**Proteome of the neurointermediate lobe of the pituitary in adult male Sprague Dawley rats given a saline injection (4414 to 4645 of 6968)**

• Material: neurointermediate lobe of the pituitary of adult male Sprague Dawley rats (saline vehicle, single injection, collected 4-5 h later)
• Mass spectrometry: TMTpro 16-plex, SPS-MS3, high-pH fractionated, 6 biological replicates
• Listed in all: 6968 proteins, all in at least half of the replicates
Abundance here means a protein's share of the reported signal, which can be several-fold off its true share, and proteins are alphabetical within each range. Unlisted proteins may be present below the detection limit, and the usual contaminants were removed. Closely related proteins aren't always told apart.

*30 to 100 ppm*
gene name	accession	description
AABR07039334.1	A0A8I5ZSJ2	Poly(A) binding protein, cytoplasmic 1-like 2A
Abca8	A0A8I5ZQ95	ATP-binding cassette subfamily A member 8
Abcg3l4	Q498U1	ATP-binding cassette, subfamily G (WHITE), member 3-like 4
Abi3	Q6AYC6	ABI family, member 3
Acbd5	A0A8I6AH07	Acyl-CoA-binding domain-containing protein 5
Ace2	Q5EGZ1	Angiotensin-converting enzyme 2
Acox3	Q63448	Peroxisomal acyl-coenzyme A oxidase 3
Adamtsl1	A0A1W2Q621	ADAMTS-like 1
Agpat5	G3V965	1-acylglycerol-3-phosphate O-acyltransferase 5
Ahnak2	A0A8I6AAE1	AHNAK nucleoprotein 2
Akr1b1-ps1	A0A8I6ASF1	Aldo-keto reductase family 1, member B1 (aldose reductase), pseudogene 1
Alg1	D4A5S6	ALG1, chitobiosyldiphosphodolichol beta-mannosyltransferase
Ankrd13d	D3ZUJ7	Ankyrin repeat domain 13 family, member D (Predicted)
Apoc3	A0A0H2UI39	Apolipoprotein C-III
Aqp4	P47863	Aquaporin-4
Atg9a	Q5FWU3	Autophagy-related protein 9A
Atp11c	A0A8I6AKS8	ATPase, class VI, type 11C
Atp5f1d	G3V7Y3	ATP synthase F1 subunit delta
Bche	A0A8J8XQI9	Butyrylcholinesterase
Bid	A0A8I5ZKS3	BH3-interacting domain death agonist
Brd3	D3ZWU1	Bromodomain containing 3 (Predicted), isoform CRA_b
C17h5orf24	M0R469	Similar to human chromosome 5 open reading frame 24
C1qtnf4	B5DF52	C1q and TNF-related 4
Camkmt	B0K012	Calmodulin-lysine N-methyltransferase
Carmil2	A0A8I6AF10	Capping protein regulator and myosin 1 linker 2
Cars2	A0A8I5ZXZ9	Cysteinyl-tRNA synthetase 2, mitochondrial
Cd276	Q7TPB4	CD276 antigen
Cd34	B1PLB1	CD34 antigen (Predicted)
Cdk4	P35426	Cyclin-dependent kinase 4
Cdk6	F1MA87	Cyclin-dependent kinase 6
Celf6	A0A8I5ZUH7	CUGBP, Elav-like family member 6
Cers5	A0A0G2JXZ1	Ceramide synthase 5
Cgnl1	A0A8I6AMD9	Cingulin-like 1
Chchd4	A0A8I6AU06	Mitochondrial intermembrane space import and assembly protein 40
Col4a1	F1MA59	Collagen type IV alpha 1 chain
Cops8	Q6P4Z9	COP9 signalosome complex subunit 8
Cpn1	Q9EQV8	Carboxypeptidase N catalytic chain
Cpn2	F1LQT4	Carboxypeptidase N subunit 2
Crbn	Q56AP7	Protein cereblon
Cry1	Q32Q86	Cryptochrome-1
Cthrc1	Q8CG08	Collagen triple helix repeat-containing protein 1
Cybc1	A0A8I5YC22	Cytochrome b-245 chaperone 1
Dcx	A0A8I6GLD6	Neuronal migration protein doublecortin
Dhrs4	Q8VID1	Dehydrogenase/reductase SDR family member 4
Dhx16	Q6MG13	RNA helicase
Dnaaf5	G3V943	Dynein, axonemal, assembly factor 5
Dnajb6	A0A8I5ZT18	DnaJ homolog subfamily B member 6
Dnajc2	Q7TQ20	DnaJ homolog subfamily C member 2
Dock5	A0A8I5ZK89	Dedicator of cytokinesis 5
Dync2li1	Q6AY43	Cytoplasmic dynein 2 light intermediate chain 1
Efnb2	B2B9A9	Ephrin B2
Elmsan1	D4ACA6	Mitotic deacetylase-associated SANT domain protein
Elp4	A0A8I6A5H6	Elongator acetyltransferase complex subunit 4
Elp5	B0BMU7	Elongator complex protein 5
ENSRNOG00000064589	A0A8I6A4U0	Ig-like domain-containing protein
Entpd6	Q9ER31	Ectonucleoside triphosphate diphosphohydrolase 6
Erich3	A0A8I6G9B4	Glutamate-rich 3
Fau	P62864	Small ribosomal subunit protein eS30
Fbxl15	D4ABB4	F-box/LRR-repeat protein 15
Fcgrt	P13599	IgG receptor FcRn large subunit p51
Fdft1	A0A8I6GF68	Squalene synthase
Focad	A0A8I6AQM8	Focadhesin
Fxyd7	P59649	FXYD domain-containing ion transport regulator 7
Galns	Q32KJ6	N-acetylgalactosamine-6-sulfatase
Gfod2	B1WBV3	Glucose-fructose oxidoreductase domain-containing 2
Ggact	Q4KM86	Gamma-glutamylaminecyclotransferase
Ggh	Q62867	Gamma-glutamyl hydrolase
Ggps1	Q6F596	Geranylgeranyl pyrophosphate synthase
Ghitm	Q5XIA8	Growth hormone-inducible transmembrane protein
Git2	Q66H91	ARF GTPase-activating protein GIT2
Gnai1	P10824	Guanine nucleotide-binding protein G(i) subunit alpha-1
Gng4	A0A8I6AF64	G protein subunit gamma 4
Gorasp1	A0A0G2JWJ7	Golgi reassembly-stacking protein 1
Gpaa1	A0A8I6A119	Glycosylphosphatidylinositol anchor attachment 1
Gpkow	G3V8Z3	G patch domain and KOW motifs
Gramd4	F1LYJ8	GRAM domain-containing 4
Grwd1	A0A140TAH3	Glutamate-rich WD repeat-containing protein 1
Gsta1	P00502	Glutathione S-transferase alpha-1
Gtf3c3	D4A7Q9	General transcription factor IIIC subunit 3
Gucy1b2	Q920Q1	Guanylate cyclase
Hba-a1	A0A8I6AI13	Hemoglobin alpha, adult chain 1
Hykk	A0A8I5Y5E0	Hydroxylysine kinase
Icoslg	A0A8I6GLT3	Inducible T-cell co-stimulator ligand
Insr	T2CB11	Tyrosine-protein kinase receptor
Ints12	Q68FR3	Integrator complex subunit 12
Ints4	D3ZZQ6	Integrator complex subunit 4
Irgm	Q6AYC2	Immunity-related GTPase family M protein
Itga2b	A0A8I6GGN2	Integrin subunit alpha 2b
Itga5	A0A8I6A7G7	Integrin subunit alpha 5
Itpk1	A0A0G2K7L4	Inositol-tetrakisphosphate 1-kinase
Itprid2	D3ZLC3	ITPR-interacting domain-containing 2
Jakmip3	D3ZXX4	Janus kinase and microtubule-interacting protein 3
Kcnq2	O88943	Potassium voltage-gated channel subfamily KQT member 2
Klhl22	D3ZZC3	Kelch-like protein 22
Lbh	A0A0G2KAD4	Protein LBH
LOC100910418	A0A0G2K1V0	Tissue-type plasminogen activator
Lsm7	D4A2D8	LSM7 homolog, U6 small nuclear RNA and mRNA degradation-associated
Lsr	Q9WU74	Lipolysis-stimulated lipoprotein receptor
Lyrm7	B4F7A1	Complex III assembly factor LYRM7
Mboat2	A0A8I6A8B3	Lysophospholipid acyltransferase 2
Mcm6	A9CMB8	DNA replication licensing factor MCM6
Med16	A0A0G2K2K5	Mediator of RNA polymerase II transcription subunit 16
Meltf	D4ADK7	Antigen p97 (Melanoma associated) identified by monoclonal antibodies 133.2 and 96.5 (Predicted)
Mertk	A0A8I5ZYY3	Tyrosine-protein kinase Mer
Mff	A0A8I5ZSJ8	Mitochondrial fission factor
Mgat2	Q09326	Alpha-1,6-mannosyl-glycoprotein 2-beta-N-acetylglucosaminyltransferase
Mgst3	D4ADS4	Microsomal glutathione S-transferase 3
Mob4	Q9QYW3	MOB-like protein phocein
Mrpl19	D4A4A9	Mitochondrial ribosomal protein L19
Mrpl58	A0A8I6GEF9	Mitochondrial ribosomal protein L58
Mrpl9	Q641X9	Large ribosomal subunit protein bL9m
Mrps16	A0A8I5ZXC8	Mitochondrial ribosomal protein S16
Mrps18b	F6Q5K7	28S ribosomal protein S18b, mitochondrial
Mrps26	Q9EPJ3	Small ribosomal subunit protein mS26
Msh2	B1WBQ7	DNA mismatch repair protein
Mthfs	Q5M9F6	5-formyltetrahydrofolate cyclo-ligase
Mtrr	Q498R1	Methionine synthase reductase
Mxra8	A0A0G2KB26	Matrix remodeling-associated protein 8
Myof	A0A8I6AE02	Myoferlin
Naa38	G3V785	N(alpha)-acetyltransferase 38, NatC auxiliary subunit
Ndufaf3	O08776	NADH dehydrogenase [ubiquinone] 1 alpha subcomplex assembly factor 3
Ndufaf5	B2GV71	Arginine-hydroxylase NDUFAF5, mitochondrial
Necab2	A0A5H1ZRU5	N-terminal EF-hand calcium-binding protein 2
Nek1	D3ZB99	NIMA-related kinase 1
Nek7	D3ZBE5	Serine/threonine-protein kinase Nek7
Nipsnap3b	Q5M949	Nipsnap homolog 3A (C. elegans)
Nme3	G3V816	Nucleoside diphosphate kinase
Nudt19	Q6AYD9	Acyl-coenzyme A diphosphatase NUDT19
Nup35	A0A8I6A1Y4	Nucleoporin NUP35
Osbpl6	A0A8I6AMZ3	Oxysterol-binding protein-like 6
Pars2	A0A8I6A4Z4	Probable proline--tRNA ligase, mitochondrial
Pcdhgb7	Q5PQQ0	Protocadherin gamma subfamily A, 1
Pcid2	F1MAF5	PCI domain-containing protein 2
Pdcl	Q63737	Phosducin-like protein
Pde4d	P14270	3',5'-cyclic-AMP phosphodiesterase 4D
Pdgfa	P28576	Platelet-derived growth factor subunit A
Pdgfrb	Q05030	Platelet-derived growth factor receptor beta
Pecam1	A0A8I6AKA0	Platelet endothelial cell adhesion molecule
Phf24	A0A8I6GMB9	PHD finger protein 24
Plcb3	A0A8I5ZLC4	1-phosphatidylinositol 4,5-bisphosphate phosphodiesterase beta-3
Plgrkt	D4ACN8	Plasminogen receptor (KT)
Plp1	P60203	Myelin proteolipid protein
Plxna1	D3Z981	Plexin A1
Plxna3	D3ZPX4	Plexin-A3
Pnisr	F1MAQ8	PNN-interacting serine and arginine-rich protein
Pnpo	O88794	Pyridoxine-5'-phosphate oxidase
Pofut1	Q6EV70	GDP-fucose protein O-fucosyltransferase 1
Pomgnt2	Q5NDF0	Protein O-linked-mannose beta-1,4-N-acetylglucosaminyltransferase 2
Ppat	P35433	Amidophosphoribosyltransferase
Ppp2r1b	A0A8I6A483	Serine/threonine-protein phosphatase 2A 65 kDa regulatory subunit A beta isoform
Prkdc	D3ZTN0	DNA-dependent protein kinase catalytic subunit
Ptbp2	Q66H20	Polypyrimidine tract-binding protein 2
Ptprm	A0A8I5ZPJ0	Protein tyrosine phosphatase, receptor type, M
Q642A4	Q642A4	UPF0598 protein C8orf82 homolog
Q6AXM9	Q6AXM9	RNA ligase 1
Rab11fip1	A0A0G2JYK2	Rab11 family-interacting protein 1
Rab3ip	A0A8I5YBC2	Rab-3A-interacting protein
Rasa3	A0A0G2JW85	Ras GTPase-activating protein 3
Rbm3	G3V6P6	RNA binding motif protein 3, isoform CRA_a
Rbm45	G3V9K8	Developmentally regulated RNA-binding protein 1
Rbm47	Q66H68	RNA-binding protein 47
Rem2	Q9WTY2	GTP-binding protein REM 2
Rims1	A0A0G2KAV8	Regulating synaptic membrane exocytosis protein 1
Ripk2	G3V783	Receptor-interacting serine/threonine-protein kinase 2
Rpa3	D4A845	Replication protein A3
Rpap1	Q3T1I9	RNA polymerase II-associated protein 1
RT1-Aw2	P15978	Class I histocompatibility antigen, Non-RT1.A alpha-1 chain
S100a16	B0BMX3	S100 calcium binding protein A16 (Predicted), isoform CRA_a
Scaf1	Q63624	Splicing factor, arginine/serine-rich 19
Scaf8	A0A8I5XWQ5	SR-related and CTD-associated factor 8
Sdc2	Q6IRK3	Syndecan
Sec61a2	A0A8I6AA70	SEC61 translocon subunit alpha 2
Selenof	A0A0G2KAY8	Selenoprotein F
Septin7	Q9WVC0	Septin-7
Slc30a6	A0A8J8YBF1	Solute carrier family 30 member 6
Slc43a2	D3ZDC2	Large neutral amino acids transporter small subunit 4
Slc4a8	Q6RVG2	Electroneutral sodium bicarbonate exchanger 1
Slirp	D4A4W6	SRA stem-loop-interacting RNA-binding protein
Smad2	A0A0G2K0P2	Mothers against decapentaplegic homolog
Smarcc1	A0A8I6AMA8	SWI/SNF related, matrix associated, actin dependent regulator of chromatin, subfamily c, member 1 (Predicted), isoform CRA_a
Snap23	O70377	Synaptosomal-associated protein 23
Snrnp40	D4A944	Small nuclear ribonucleoprotein U5 subunit 40
Sorl1	P0DSP1	Sortilin-related receptor
Sppl2a	D3ZNG3	Signal peptide peptidase-like 2A
Stard5	D3ZN38	Similar to StAR-related protein 1-4E (Predicted), isoform CRA_a
Stau1	Q9ET50	Staufen double-stranded RNA-binding protein 1
Stau2	Q68SB1	Double-stranded RNA-binding protein Staufen homolog 2
Strn4	F1M6V8	Striatin 4
Suco	A0A0G2K087	SUN domain-containing ossification factor
Synj2bp	Q9WVJ4	Synaptojanin-2-binding protein
Syt13	Q925B5	Synaptotagmin-13
Syvn1	A0A8I5ZN62	Synoviolin 1
Taf6	Q63801	Transcription initiation factor TFIID subunit 6
Taf7	B0BN78	TATA-box binding protein associated factor 7
Tanc2	A0A0G2K9J0	Protein TANC2
Tapt1	A0A8I6A632	Transmembrane anterior posterior transformation 1
Tbc1d23	A0A8I6AAK0	TBC1 domain family, member 23
Tbck	A0A8I6ALH8	TBC1 domain-containing kinase
Thoc6	A0A8I5ZT92	THO complex subunit 6 homolog
Timm13	P62076	Mitochondrial import inner membrane translocase subunit Tim13
Timm8b	P62078	Mitochondrial import inner membrane translocase subunit Tim8 B
Tmem176b	Q925D4	Transmembrane protein 176B
Tmem59	D3ZTP3	Transmembrane protein 59
Tor3a	Q5M936	Torsin-3A
Traf2	B5DFH7	TNF receptor-associated factor
Trappc2b	D3ZVF4	Trafficking protein particle complex subunit 2B
Tspan8	O55158	Tetraspanin
Tsr2	A0A8I5ZLR7	TSR2, ribosome maturation factor
Ttc19	D4A6D7	Tetratricopeptide repeat protein 19, mitochondrial
Ttc9c	Q6P5P3	Tetratricopeptide repeat protein 9C
Ttyh1	P0C5X8	Protein tweety homolog 1
Tubgcp4	D3ZVR0	Gamma-tubulin complex component
Tvp23b	M0R766	Golgi apparatus membrane protein TVP23 homolog
Ubap2	A0A0G2JYD1	Ubiquitin-associated protein 2
Ube2q1	B2GV55	Ubiquitin-conjugating enzyme E2 Q1
Ubp1	A0A8I6GFC7	Upstream-binding protein 1
Uri1	D4A234	Similar to NNX3 (Predicted)
Virma	D3ZKC9	Vir-like m6A methyltransferase-associated
Vkorc1l1	A0A8I6APU2	Vitamin K epoxide reductase complex subunit 1-like protein 1
Vma12	Q5BK13	Vacuolar ATPase assembly protein VMA12
Vps13d	A0A0G2JYD4	Vacuolar protein sorting 13 homolog D
Vstm2a	D3ZM70	V-set and transmembrane domain-containing 2A
Vstm2l	D3ZDJ6	V-set and transmembrane domain-containing 2-like
Wdr3	D4A106	WD repeat domain 3
Wdr45	A0A140TAA5	WD repeat domain phosphoinositide-interacting protein 4
Wnk4	A0A0G2K231	Non-specific serine/threonine protein kinase
Xrcc1	Q9ESZ0	DNA repair protein XRCC1
Ybx3	F1MA18	Y-box-binding protein 3
Zfand6	A0A8I6AJP8	AN1-type zinc finger protein 6
Zfpl1	M0RCA3	Zinc finger protein-like 1
Zmynd8	A0A8I5XZV4	Zinc finger, MYND-type-containing 8
Znrf2	M0RBD9	Zinc and ring finger 2